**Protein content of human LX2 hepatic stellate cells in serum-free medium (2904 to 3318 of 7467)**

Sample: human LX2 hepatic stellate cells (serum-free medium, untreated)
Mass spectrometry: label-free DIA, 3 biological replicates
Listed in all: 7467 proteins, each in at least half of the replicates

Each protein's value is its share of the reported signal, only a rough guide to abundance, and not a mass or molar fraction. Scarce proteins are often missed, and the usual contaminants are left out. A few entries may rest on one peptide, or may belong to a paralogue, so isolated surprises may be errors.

rank	symbol	name	amount (ppm)	detected in
2904	SEC62	Translocation protein SEC62	45	3/3
2905	FKBP9	Peptidyl-prolyl cis-trans isomerase FKBP9	45	3/3
2906	AURKA	Aurora kinase A	45	3/3
2907	CDKN2AIP	CDKN2A-interacting protein	45	3/3
2908	LIMS3	LIM and senescent cell antigen-like-containing domain protein 3	45	3/3
2909	PURA	Transcriptional activator protein Pur-alpha	45	3/3
2910	NUP160	Nuclear pore complex protein Nup160	45	3/3
2911	JUP	Junction plakoglobin	45	3/3
2912	STARD7	StAR-related lipid transfer protein 7, mitochondrial	45	3/3
2913	FRMD3	FERM domain-containing protein 3	44	3/3
2914	SORD	Sorbitol dehydrogenase	44	3/3
2915	CRTC1	CREB-regulated transcription coactivator 1	44	3/3
2916	MFSD1	Lysosomal dipeptide transporter MFSD1	44	3/3
2917	BCAT1	Branched-chain-amino-acid aminotransferase, cytosolic	44	3/3
2918	ABCB7	Iron-sulfur clusters transporter ABCB7, mitochondrial	44	3/3
2919	RPL36AL	Ribosomal protein eL42-like	44	3/3
2920	STX12	Syntaxin-12	44	3/3
2921	RAB11FIP1	Rab11 family-interacting protein 1	44	3/3
2922	RBCK1	RanBP-type and C3HC4-type zinc finger-containing protein 1	44	3/3
2923	U2AF2	Splicing factor U2AF 65 kDa subunit	44	3/3
2924	SPATS2L	SPATS2-like protein	44	3/3
2925	POP1	Ribonucleases P/MRP protein subunit POP1	44	3/3
2926	PLAT	Tissue-type plasminogen activator	44	3/3
2927	PDXP	Chronophin	44	3/3
2928	NIPSNAP1	Protein NipSnap homolog 1	44	3/3
2929	MLF2	Myeloid leukemia factor 2	44	3/3
2930	ACOT8	Acyl-coenzyme A thioesterase 8	44	3/3
2931	HLTF	Helicase-like transcription factor	44	3/3
2932	MED20	Mediator of RNA polymerase II transcription subunit 20	44	3/3
2933	POGLUT1	Protein O-glucosyltransferase 1	44	3/3
2934	CHMP6	Charged multivesicular body protein 6	44	3/3
2935	GBP2	Guanylate-binding protein 2	44	3/3
2936	RAD51	DNA repair protein RAD51 homolog 1	44	3/3
2937	IRF2BP2	Interferon regulatory factor 2-binding protein 2	44	3/3
2938	POLE	DNA polymerase epsilon catalytic subunit A	44	3/3
2939	FAM20B	Glycosaminoglycan xylosylkinase	44	3/3
2940	FRMD6	FERM domain-containing protein 6	44	3/3
2941	NT5DC2	5'-nucleotidase domain-containing protein 2	44	3/3
2942	SNRNP40	U5 small nuclear ribonucleoprotein 40 kDa protein	44	3/3
2943	RNF213	E3 ubiquitin-protein ligase RNF213	44	3/3
2944	ATAD1	Outer mitochondrial transmembrane helix translocase	44	3/3
2945	RNF169	E3 ubiquitin-protein ligase RNF169	44	3/3
2946	NUDT5	ADP-sugar pyrophosphatase	43	3/3
2947	IRS2	Insulin receptor substrate 2	43	3/3
2948	SNRNP70	U1 small nuclear ribonucleoprotein 70 kDa	43	3/3
2949	GNL3	Guanine nucleotide-binding protein-like 3	43	3/3
2950	FKBP7	Peptidyl-prolyl cis-trans isomerase FKBP7	43	3/3
2951	DNAJB12	DnaJ homolog subfamily B member 12	43	3/3
2952	PPAT	Amidophosphoribosyltransferase	43	3/3
2953	THG1L	Probable tRNA(His) guanylyltransferase	43	3/3
2954	FOXRED1	FAD-dependent oxidoreductase domain-containing protein 1	43	3/3
2955	GOLGA3	Golgin subfamily A member 3	43	3/3
2956	ANKLE2	Ankyrin repeat and LEM domain-containing protein 2	43	3/3
2957	SLC35F6	Solute carrier family 35 member F6	43	3/3
2958	PTP4A2	Protein tyrosine phosphatase type IVA 2	43	3/3
2959	CCND1	G1/S-specific cyclin-D1	43	3/3
2960	PAFAH1B2	Platelet-activating factor acetylhydrolase IB subunit alpha2	43	3/3
2961	C9orf78	Splicing factor C9orf78	43	3/3
2962	RPS6KA5	Ribosomal protein S6 kinase alpha-5	43	3/3
2963	KIF22	Kinesin-like protein KIF22	43	3/3
2964	EXOSC7	Exosome complex component RRP42	43	3/3
2965	DERA	Deoxyribose-phosphate aldolase	43	3/3
2966	KIF13B	Kinesin-like protein KIF13B	43	3/3
2967	DENND5A	DENN domain-containing protein 5A	43	3/3
2968	GABPA	GA-binding protein alpha chain	43	3/3
2969	COPZ2	Coatomer subunit zeta-2	43	3/3
2970	ELF1	ETS-related transcription factor Elf-1	43	3/3
2971	VASN	Vasorin	43	3/3
2972	ARHGEF12	Rho guanine nucleotide exchange factor 12	43	3/3
2973	DDX20	Probable ATP-dependent RNA helicase DDX20	43	3/3
2974	SEC24A	Protein transport protein Sec24A	43	3/3
2975	RNF5	E3 ubiquitin-protein ligase RNF5	43	3/3
2976	VPS4A	Vacuolar protein sorting-associated protein 4A	43	3/3
2977	MEF2D	Myocyte-specific enhancer factor 2D	43	3/3
2978	SUMF1	Formylglycine-generating enzyme	43	3/3
2979	NLE1	Notchless protein homolog 1	43	3/3
2980	PCM1	Pericentriolar material 1 protein	43	3/3
2981	CNOT10	CCR4-NOT transcription complex subunit 10	43	3/3
2982	MRPL1	Large ribosomal subunit protein uL1m	43	3/3
2983	RAB43	Ras-related protein Rab-43	43	3/3
2984	MBD3	Methyl-CpG-binding domain protein 3	43	3/3
2985	ATXN10	Ataxin-10	43	3/3
2986	PCMTD2	Protein-L-isoaspartate O-methyltransferase domain-containing protein 2	43	3/3
2987	BYSL	Bystin	43	3/3
2988	GIT2	ARF GTPase-activating protein GIT2	43	3/3
2989	SNX15	Sorting nexin-15	43	3/3
2990	COX11	Cytochrome c oxidase assembly protein COX11, mitochondrial	43	3/3
2991	PPP3R1	Calcineurin subunit B type 1	43	3/3
2992	PNMA2	Paraneoplastic antigen Ma2	43	3/3
2993	TMEM59	Transmembrane protein 59	42	3/3
2994	EPS8L2	Epidermal growth factor receptor kinase substrate 8-like protein 2	42	3/3
2995	WDR7	WD repeat-containing protein 7	42	3/3
2996	TST	Thiosulfate sulfurtransferase	42	3/3
2997	KCTD10	BTB/POZ domain-containing adapter for CUL3-mediated RhoA degradation protein 3	42	3/3
2998	C11orf98	Uncharacterized protein C11orf98	42	3/3
2999	POLR3G	DNA-directed RNA polymerase III subunit RPC7	42	3/3
3000	RGS12	Regulator of G-protein signaling 12	42	3/3
3001	ABCC1	Multidrug resistance-associated protein 1	42	3/3
3002	STX2	Syntaxin-2	42	3/3
3003	CTR9	RNA polymerase-associated protein CTR9 homolog	42	3/3
3004	JUN	Transcription factor Jun	42	3/3
3005	NF1	Neurofibromin	42	3/3
3006	SRGAP2	SLIT-ROBO Rho GTPase-activating protein 2	42	3/3
3007	TMEM65	Transmembrane protein 65	42	3/3
3008	TLE4	Transducin-like enhancer protein 4	42	3/3
3009	RNF7	RING-box protein 2	42	3/3
3010	LXN	Latexin	42	3/3
3011	YY1	Transcriptional repressor protein YY1	42	3/3
3012	ECT2	Protein ECT2	42	3/3
3013	ORC2	Origin recognition complex subunit 2	42	3/3
3014	MAPK14	Mitogen-activated protein kinase 14	42	3/3
3015	ISG15	Ubiquitin-like protein ISG15	42	3/3
3016	POLR1G	DNA-directed RNA polymerase I subunit RPA34	42	3/3
3017	QSOX1	Sulfhydryl oxidase 1	42	3/3
3018	YIPF6	Protein YIPF6	42	3/3
3019	TTK	Dual specificity protein kinase TTK	42	3/3
3020	FOXRED2	FAD-dependent oxidoreductase domain-containing protein 2	42	3/3
3021	SLC9A6	Sodium/hydrogen exchanger 6	42	3/3
3022	CDC42EP3	Cdc42 effector protein 3	42	3/3
3023	ATP6V1C1	V-type proton ATPase subunit C 1	42	3/3
3024	ARID1A	AT-rich interactive domain-containing protein 1A	42	3/3
3025	SMAD5	Mothers against decapentaplegic homolog 5	42	3/3
3026	NUMA1	Nuclear mitotic apparatus protein 1	42	3/3
3027	TSG101	Tumor susceptibility gene 101 protein	42	3/3
3028	RBX1	E3 ubiquitin-protein ligase RBX1	42	3/3
3029	FNBP1	Formin-binding protein 1	42	3/3
3030	MBP	Myelin basic protein	42	3/3
3031	FRMD8	FERM domain-containing protein 8	42	3/3
3032	TPX2	Targeting protein for Xklp2	42	3/3
3033	PRR11	Proline-rich protein 11	42	3/3
3034	SGPP1	Sphingosine-1-phosphate phosphatase 1	42	3/3
3035	HECTD1	E3 ubiquitin-protein ligase HECTD1	42	3/3
3036	GPSM1	G-protein-signaling modulator 1	42	3/3
3037	PPP4R2	Serine/threonine-protein phosphatase 4 regulatory subunit 2	42	3/3
3038	MAX	Protein max	42	3/3
3039	ACBD5	Acyl-CoA-binding domain-containing protein 5	42	3/3
3040	KCTD7	BTB/POZ domain-containing protein KCTD7	42	3/3
3041	CDC23	Cell division cycle protein 23 homolog	42	3/3
3042	OAS3	2'-5'-oligoadenylate synthase 3	42	3/3
3043	SDF2	Stromal cell-derived factor 2	42	3/3
3044	SPIN1	Spindlin-1	42	3/3
3045	C1orf198	Uncharacterized protein C1orf198	42	3/3
3046	HDGFL2	Hepatoma-derived growth factor-related protein 2	42	3/3
3047	ATN1	Atrophin-1	42	3/3
3048	KIAA2013	Uncharacterized protein KIAA2013	42	3/3
3049	NUDT3	Diphosphoinositol polyphosphate phosphohydrolase 1	42	3/3
3050	ERMP1	Endoplasmic reticulum metallopeptidase 1	41	3/3
3051	NME7	Nucleoside diphosphate kinase homolog 7	41	3/3
3052	PLEKHA5	Pleckstrin homology domain-containing family A member 5	41	3/3
3053	FYCO1	FYVE and coiled-coil domain-containing protein 1	41	3/3
3054	MCAM	Cell surface glycoprotein MUC18	41	3/3
3055	RFC1	Replication factor C subunit 1	41	3/3
3056	TRAPPC13	Trafficking protein particle complex subunit 13	41	3/3
3057	TRNT1	CCA tRNA nucleotidyltransferase 1, mitochondrial	41	3/3
3058	IFT172	Intraflagellar transport protein 172 homolog	41	3/3
3059	MFN2	Mitofusin-2	41	3/3
3060	GTF3C4	General transcription factor 3C polypeptide 4	41	3/3
3061	STAT6	Signal transducer and activator of transcription 6	41	3/3
3062	ARMCX1	Armadillo repeat-containing X-linked protein 1	41	3/3
3063	WAPL	Wings apart-like protein homolog	41	3/3
3064	DIP2B	Disco-interacting protein 2 homolog B	41	3/3
3065	USP15	Ubiquitin carboxyl-terminal hydrolase 15	41	3/3
3066	IMPDH1	Inosine-5'-monophosphate dehydrogenase 1	41	3/3
3067	BPHL	Serine hydrolase BPHL	41	3/3
3068	RASA3	Ras GTPase-activating protein 3	41	3/3
3069	ELP2	Elongator complex protein 2	41	3/3
3070	WIZ	Protein Wiz	41	3/3
3071	GALT	Galactose-1-phosphate uridylyltransferase	41	3/3
3072	IFIT3	Interferon-induced protein with tetratricopeptide repeats 3	41	3/3
3073	GNB4	Guanine nucleotide-binding protein subunit beta-4	41	3/3
3074	TPBG	Trophoblast glycoprotein	41	3/3
3075	TRMT6	tRNA (adenine(58)-N(1))-methyltransferase non-catalytic subunit TRM6	41	3/3
3076	MRPS2	Small ribosomal subunit protein uS2m	41	3/3
3077	FLI1	Friend leukemia integration 1 transcription factor	41	3/3
3078	MED1	Mediator of RNA polymerase II transcription subunit 1	41	3/3
3079	UHRF1	E3 ubiquitin-protein ligase UHRF1	41	3/3
3080	RUSF1	RUS family member 1	41	3/3
3081	AKAP1	A-kinase anchor protein 1, mitochondrial	41	3/3
3082	CDC42BPB	Serine/threonine-protein kinase MRCK beta	41	3/3
3083	GGA3	ADP-ribosylation factor-binding protein GGA3	41	3/3
3084	MGME1	Mitochondrial genome maintenance exonuclease 1	41	3/3
3085	TRIP11	Thyroid receptor-interacting protein 11	41	3/3
3086	ANTXR2	Anthrax toxin receptor 2	41	3/3
3087	RSL1D1	Ribosomal L1 domain-containing protein 1	41	3/3
3088	SUMO1	Small ubiquitin-related modifier 1	41	3/3
3089	HSDL1	Inactive hydroxysteroid dehydrogenase-like protein 1	41	3/3
3090	LMBRD2	G-protein coupled receptor-associated protein LMBRD2	41	3/3
3091	UBL3	Ubiquitin-like protein 3	41	3/3
3092	GAN	Gigaxonin	41	3/3
3093	GGA1	ADP-ribosylation factor-binding protein GGA1	41	3/3
3094	TRAM1	Translocating chain-associated membrane protein 1	40	3/3
3095	DHX29	ATP-dependent RNA helicase DHX29	40	3/3
3096	RARS2	Probable arginine--tRNA ligase, mitochondrial	40	3/3
3097	FNDC3B	Fibronectin type III domain-containing protein 3B	40	3/3
3098	PYCR3	Pyrroline-5-carboxylate reductase 3	40	3/3
3099	ALDH3A2	Aldehyde dehydrogenase family 3 member A2	40	3/3
3100	ITPK1	Inositol-tetrakisphosphate 1-kinase	40	3/3
3101	UMPS	Uridine 5'-monophosphate synthase	40	3/3
3102	COG6	Conserved oligomeric Golgi complex subunit 6	40	3/3
3103	NAA80	N-alpha-acetyltransferase 80	40	3/3
3104	SRPK2	SRSF protein kinase 2	40	3/3
3105	ATP6AP1	V-type proton ATPase subunit S1	40	3/3
3106	RNF214	RING finger protein 214	40	3/3
3107	NUBP1	Cytosolic Fe-S cluster assembly factor NUBP1	40	3/3
3108	RAB4B	Ras-related protein Rab-4B	40	3/3
3109	FOSL1	Fos-related antigen 1	40	3/3
3110	EIF3L	Eukaryotic translation initiation factor 3 subunit L	40	3/3
3111	NT5DC1	5'-nucleotidase domain-containing protein 1	40	3/3
3112	EHHADH	Peroxisomal bifunctional enzyme	40	3/3
3113	CTPS2	CTP synthase 2	40	3/3
3114	TCF25	Ribosome quality control complex subunit TCF25	40	3/3
3115	CISD2	CDGSH iron-sulfur domain-containing protein 2	40	3/3
3116	MMS19	MMS19 nucleotide excision repair protein homolog	40	3/3
3117	HPF1	Histone PARylation factor 1	40	3/3
3118	POLR3F	DNA-directed RNA polymerase III subunit RPC6	40	3/3
3119	METTL2B	tRNA N(3)-cytidine methyltransferase METTL2B	40	3/3
3120	ALG2	Alpha-1,3/1,6-mannosyltransferase ALG2	40	3/3
3121	ZC3HAV1L	Zinc finger CCCH-type antiviral protein 1-like	40	3/3
3122	TAB1	TGF-beta-activated kinase 1 and MAP3K7-binding protein 1	40	3/3
3123	ZRANB2	Zinc finger Ran-binding domain-containing protein 2	40	3/3
3124	FANCD2	Fanconi anemia group D2 protein	40	3/3
3125	DAP	Death-associated protein 1	40	3/3
3126	SSH3	Protein phosphatase Slingshot homolog 3	40	3/3
3127	SUPT5H	Transcription elongation factor SPT5	40	3/3
3128	ZWINT	Outer kinetochore KNL1 complex subunit ZWINT	40	3/3
3129	BDP1	Transcription factor TFIIIB component B'' homolog	40	3/3
3130	COPS2	COP9 signalosome complex subunit 2	40	3/3
3131	NFRKB	Nuclear factor related to kappa-B-binding protein	40	3/3
3132	RELCH	RAB11-binding protein RELCH	40	3/3
3133	NME6	Nucleoside diphosphate kinase 6	40	3/3
3134	IFIT5	Interferon-induced protein with tetratricopeptide repeats 5	39	3/3
3135	UBAP2	Ubiquitin-associated protein 2	39	3/3
3136	MRTO4	mRNA turnover protein 4 homolog	39	3/3
3137	MRPL44	Large ribosomal subunit protein mL44	39	3/3
3138	TBC1D24	TBC1 domain family member 24	39	3/3
3139	RAB3GAP1	Rab3 GTPase-activating protein catalytic subunit	39	3/3
3140	HDAC6	Protein deacetylase HDAC6	39	3/3
3141	SPECC1L	Cytospin-A	39	3/3
3142	MAP2K4	Dual specificity mitogen-activated protein kinase kinase 4	39	3/3
3143	NHP2	H/ACA ribonucleoprotein complex subunit 2	39	3/3
3144	TLK2	Serine/threonine-protein kinase tousled-like 2	39	3/3
3145	TMEM30A	Cell cycle control protein 50A	39	3/3
3146	PIK3C3	Phosphatidylinositol 3-kinase catalytic subunit type 3	39	3/3
3147	CD99	CD99 antigen	39	3/3
3148	LAMB1	Laminin subunit beta-1	39	3/3
3149	FBXO22	F-box only protein 22	39	3/3
3150	SKA2	Spindle and kinetochore-associated protein 2	39	3/3
3151	PEX11B	Peroxisomal membrane protein 11B	39	3/3
3152	MTFP1	Mitochondrial fission process protein 1	39	3/3
3153	EEFSEC	Selenocysteine-specific elongation factor	39	3/3
3154	BCAS3	BCAS3 microtubule associated cell migration factor	39	3/3
3155	MTX1	Metaxin-1	39	3/3
3156	RECQL5	ATP-dependent DNA helicase Q5	39	3/3
3157	PMM1	Phosphomannomutase 1	39	3/3
3158	FCHO2	F-BAR domain only protein 2	39	3/3
3159	MRPS14	Small ribosomal subunit protein uS14m	39	3/3
3160	TAF9B	Transcription initiation factor TFIID subunit 9B	39	3/3
3161	GUK1	Guanylate kinase	39	3/3
3162	NDUFB8	NADH dehydrogenase [ubiquinone] 1 beta subcomplex subunit 8, mitochondrial	39	3/3
3163	FAM32A	Protein FAM32A	39	3/3
3164	UBE2D1	Ubiquitin-conjugating enzyme E2 D1	39	3/3
3165	ARMC1	Armadillo repeat-containing protein 1	39	3/3
3166	OGT	UDP-N-acetylglucosamine--peptide N-acetylglucosaminyltransferase 110 kDa subunit	39	3/3
3167	PHAX	Phosphorylated adapter RNA export protein	39	3/3
3168	EXOSC9	Exosome complex component RRP45	39	3/3
3169	HMCES	Abasic site processing protein HMCES	39	3/3
3170	SMARCAD1	SWI/SNF-related matrix-associated actin-dependent regulator of chromatin subfamily A containing DEAD/H box 1	39	3/3
3171	CCDC97	Coiled-coil domain-containing protein 97	39	3/3
3172	MGMT	Methylated-DNA--protein-cysteine methyltransferase	39	3/3
3173	LIG3	DNA ligase 3	39	3/3
3174	SFT2D3	Vesicle transport protein SFT2C	39	3/3
3175	STAG1	Cohesin subunit SA-1	39	3/3
3176	STX3	Syntaxin-3	39	3/3
3177	INPP5K	Inositol polyphosphate 5-phosphatase K	39	3/3
3178	GTF3C2	General transcription factor 3C polypeptide 2	39	3/3
3179	PRPSAP2	Phosphoribosyl pyrophosphate synthase-associated protein 2	38	3/3
3180	PHF6	PHD finger protein 6	38	3/3
3181	INO80C	INO80 complex subunit C	38	3/3
3182	FBXO4	F-box only protein 4	38	3/3
3183	PEX14	Peroxisomal membrane protein PEX14	38	3/3
3184	ADPGK	ADP-dependent glucokinase	38	3/3
3185	CAT	Catalase	38	3/3
3186	NAV1	Neuron navigator 1	38	3/3
3187	PPP2R5E	Serine/threonine-protein phosphatase 2A 56 kDa regulatory subunit epsilon isoform	38	3/3
3188	ARRDC1	Arrestin domain-containing protein 1	38	3/3
3189	IK	Protein Red	38	3/3
3190	ITGA6	Integrin alpha-6	38	3/3
3191	SENP3	Sentrin-specific protease 3	38	3/3
3192	NDUFAF4	NADH dehydrogenase [ubiquinone] 1 alpha subcomplex assembly factor 4	38	3/3
3193	TMED8	Protein TMED8	38	3/3
3194	PTBP3	Polypyrimidine tract-binding protein 3	38	3/3
3195	PXDN	Peroxidasin homolog	38	3/3
3196	DNAJB6	DnaJ homolog subfamily B member 6	38	3/3
3197	DGKA	Diacylglycerol kinase alpha	38	3/3
3198	CCDC9B	Coiled-coil domain-containing protein 9B	38	3/3
3199	NOP2	28S rRNA (cytosine(4447)-C(5))-methyltransferase	38	3/3
3200	HARS2	Histidine--tRNA ligase, mitochondrial	38	3/3
3201	TNFAIP3	Tumor necrosis factor alpha-induced protein 3	38	3/3
3202	PCBD2	Pterin-4-alpha-carbinolamine dehydratase 2	38	3/3
3203	FRMD4A	FERM domain-containing protein 4A	38	3/3
3204	INTS7	Integrator complex subunit 7	38	3/3
3205	CACHD1	VWFA and cache domain-containing protein 1	38	3/3
3206	AGL	Glycogen debranching enzyme	38	3/3
3207	PRCP	Lysosomal Pro-X carboxypeptidase	38	3/3
3208	AAR2	Protein AAR2 homolog	38	3/3
3209	CD58	Lymphocyte function-associated antigen 3	38	3/3
3210	ZNFX1	NFX1-type zinc finger-containing protein 1	38	3/3
3211	CCDC127	Coiled-coil domain-containing protein 127	38	3/3
3212	MTA3	Metastasis-associated protein MTA3	38	3/3
3213	CKAP2L	Cytoskeleton-associated protein 2-like	38	3/3
3214	UBLCP1	Ubiquitin-like domain-containing CTD phosphatase 1	38	3/3
3215	FAM177A1	Protein FAM177A1	38	3/3
3216	NOP58	Nucleolar protein 58	38	3/3
3217	LEMD3	Inner nuclear membrane protein Man1	38	3/3
3218	UQCC2	Ubiquinol-cytochrome c reductase complex assembly factor 2	38	3/3
3219	EXOC6B	Exocyst complex component 6B	38	3/3
3220	ACIN1	Apoptotic chromatin condensation inducer in the nucleus	38	3/3
3221	DDX18	ATP-dependent RNA helicase DDX18	38	3/3
3222	GTF3C1	General transcription factor 3C polypeptide 1	38	3/3
3223	DAPK3	Death-associated protein kinase 3	38	3/3
3224	CDKAL1	Threonylcarbamoyladenosine tRNA methylthiotransferase	38	3/3
3225	SLC19A1	Reduced folate transporter	38	3/3
3226	GJA1	Gap junction alpha-1 protein	38	3/3
3227	ARL2BP	ADP-ribosylation factor-like protein 2-binding protein	38	3/3
3228	DCAF1	DDB1- and CUL4-associated factor 1	38	3/3
3229	BPNT2	Golgi-resident adenosine 3',5'-bisphosphate 3'-phosphatase	37	3/3
3230	PPOX	Protoporphyrinogen oxidase	37	3/3
3231	COL3A1	Collagen alpha-1(III) chain	37	3/3
3232	CMC2	COX assembly mitochondrial protein 2 homolog	37	3/3
3233	ADRM1	Proteasomal ubiquitin receptor ADRM1	37	3/3
3234	TCAF1	TRPM8 channel-associated factor 1	37	3/3
3235	PPWD1	Peptidylprolyl isomerase domain and WD repeat-containing protein 1	37	3/3
3236	STK38	Serine/threonine-protein kinase 38	37	3/3
3237	BZW2	eIF5-mimic protein 1	37	3/3
3238	KCTD5	BTB/POZ domain-containing protein KCTD5	37	3/3
3239	ETFDH	Electron transfer flavoprotein-ubiquinone oxidoreductase, mitochondrial	37	3/3
3240	RCC1L	RCC1-like G exchanging factor-like protein	37	3/3
3241	APOL1	Apolipoprotein L1	37	3/3
3242	CTSC	Dipeptidyl peptidase 1	37	3/3
3243	MON2	Protein MON2 homolog	37	3/3
3244	SEZ6L2	Seizure 6-like protein 2	37	3/3
3245	KIRREL1	Kin of IRRE-like protein 1	37	3/3
3246	NDUFA13	NADH dehydrogenase [ubiquinone] 1 alpha subcomplex subunit 13	37	3/3
3247	IGSF8	Immunoglobulin superfamily member 8	37	3/3
3248	GOLGA5	Golgin subfamily A member 5	37	3/3
3249	SURF1	Surfeit locus protein 1	37	3/3
3250	IMPA1	Inositol monophosphatase 1	37	3/3
3251	SPG21	Maspardin	37	3/3
3252	PIH1D1	PIH1 domain-containing protein 1	37	3/3
3253	CCAR1	Cell division cycle and apoptosis regulator protein 1	37	3/3
3254	TBK1	Serine/threonine-protein kinase TBK1	37	3/3
3255	ROR2	Tyrosine-protein kinase transmembrane receptor ROR2	37	3/3
3256	MRPL49	Large ribosomal subunit protein mL49	37	3/3
3257	HSPA12A	Heat shock 70 kDa protein 12A	37	3/3
3258	GGA2	ADP-ribosylation factor-binding protein GGA2	37	3/3
3259	AMFR	E3 ubiquitin-protein ligase AMFR	37	3/3
3260	ANKRD40	Ankyrin repeat domain-containing protein 40	37	3/3
3261	RING1	E3 ubiquitin-protein ligase RING1	37	3/3
3262	ARHGEF17	Rho guanine nucleotide exchange factor 17	37	3/3
3263	ALDH3B1	Aldehyde dehydrogenase family 3 member B1	37	3/3
3264	MRPL11	Large ribosomal subunit protein uL11m	37	3/3
3265	ZFHX4	Zinc finger homeobox protein 4	37	2/3
3266	ARHGEF28	Rho guanine nucleotide exchange factor 28	37	3/3
3267	CHP1	Calcineurin B homologous protein 1	37	3/3
3268	METTL3	N(6)-adenosine-methyltransferase catalytic subunit METTL3	37	3/3
3269	PPP4R3B	Serine/threonine-protein phosphatase 4 regulatory subunit 3B	37	3/3
3270	ELOVL5	Very long chain fatty acid elongase 5	37	3/3
3271	AK5	Adenylate kinase isoenzyme 5	37	3/3
3272	PHYH	Phytanoyl-CoA dioxygenase, peroxisomal	37	3/3
3273	TRIP12	E3 ubiquitin-protein ligase TRIP12	37	3/3
3274	DNAJB14	DnaJ homolog subfamily B member 14	37	3/3
3275	GMFG	Glia maturation factor gamma	37	3/3
3276	BACC1	BPTF-associated chromatin complex component 1	37	3/3
3277	ACAP2	Arf-GAP with coiled-coil, ANK repeat and PH domain-containing protein 2	37	3/3
3278	TSC2	Tuberin	37	3/3
3279	THBS2	Thrombospondin-2	37	3/3
3280	BDH1	D-beta-hydroxybutyrate dehydrogenase, mitochondrial	37	3/3
3281	CRLF3	Cytokine receptor-like factor 3	36	3/3
3282	NDUFAF1	Complex I intermediate-associated protein 30, mitochondrial	36	3/3
3283	STX6	Syntaxin-6	36	3/3
3284	RHOT1	Mitochondrial Rho GTPase 1	36	3/3
3285	VPS13A	Intermembrane lipid transfer protein VPS13A	36	3/3
3286	DPP7	Dipeptidyl peptidase 2	36	3/3
3287	DCAF7	DDB1- and CUL4-associated factor 7	36	3/3
3288	CHMP7	Charged multivesicular body protein 7	36	3/3
3289	TMEM41B	Transmembrane protein 41B	36	3/3
3290	NCS1	Neuronal calcium sensor 1	36	3/3
3291	FAM169A	Soluble lamin-associated protein of 75 kDa	36	3/3
3292	MIPEP	Mitochondrial intermediate peptidase	36	3/3
3293	VPS35L	VPS35 endosomal protein-sorting factor-like	36	3/3
3294	XPO4	Exportin-4	36	3/3
3295	NOC4L	Nucleolar complex protein 4 homolog	36	3/3
3296	HMGCR	3-hydroxy-3-methylglutaryl-coenzyme A reductase	36	3/3
3297	HTATSF1	17S U2 SnRNP complex component HTATSF1	36	3/3
3298	ADAM15	Disintegrin and metalloproteinase domain-containing protein 15	36	3/3
3299	CDC20	Cell division cycle protein 20 homolog	36	3/3
3300	CSNK1D	Casein kinase I isoform delta	36	3/3
3301	TES	Testin	36	3/3
3302	MOCS2	Molybdopterin synthase catalytic subunit	36	3/3
3303	SNUPN	Snurportin-1	36	3/3
3304	MIER1	Mesoderm induction early response protein 1	36	3/3
3305	HNRNPC	Heterogeneous nuclear ribonucleoproteins C1/C2	36	3/3
3306	IRF2BPL	Probable E3 ubiquitin-protein ligase IRF2BPL	36	3/3
3307	EMC8	ER membrane protein complex subunit 8	36	3/3
3308	MLH1	DNA mismatch repair protein Mlh1	36	3/3
3309	TTI1	TELO2-interacting protein 1 homolog	36	3/3
3310	TANC1	Protein TANC1	36	3/3
3311	PRKRA	Interferon-inducible double-stranded RNA-dependent protein kinase activator A	36	3/3
3312	DIS3L2	DIS3-like exonuclease 2	36	3/3
3313	TAF7	Transcription initiation factor TFIID subunit 7	36	3/3
3314	SPIRE1	Protein spire homolog 1	36	3/3
3315	DMAP1	DNA methyltransferase 1-associated protein 1	36	3/3
3316	IBA57	Iron-sulfur cluster assembly factor IBA57, mitochondrial	36	3/3
3317	SLC25A20	Mitochondrial carnitine/acylcarnitine carrier protein	36	3/3
3318	NBAS	NBAS subunit of NRZ tethering complex	36	3/3